# ADP/ATP translocase (MGAL_10B012675), Mytilus galloprovincialis

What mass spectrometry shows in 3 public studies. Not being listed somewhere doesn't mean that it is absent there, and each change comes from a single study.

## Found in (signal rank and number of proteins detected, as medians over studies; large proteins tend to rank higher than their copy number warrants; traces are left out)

- oocytes — rank 12 of 2700 (1 study)
- gill — rank 76 of 3600 (1 study)
- hemocytes — rank 160 of 1100 (1 study)